# Pseudomonas aeruginosa GBBH-like_N domain-containing protein (PA14_66800)

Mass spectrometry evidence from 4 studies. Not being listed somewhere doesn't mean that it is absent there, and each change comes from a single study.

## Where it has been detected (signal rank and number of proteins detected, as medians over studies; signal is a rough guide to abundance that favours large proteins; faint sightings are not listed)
  cultured cells	#1500 of 2600 (3 studies, 670 to 2500)

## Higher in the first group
  Pseudomonas aeruginosa UCBPP-PA14 cells in MOPS minimal medium; nutrient-replete growth vs 48 h nitrogen starvation: 2.5-fold (n=4)

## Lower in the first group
  Pseudomonas aeruginosa PA14 liquid cultures; 3 h vs 1 h of growth: 1.5-fold (n=4)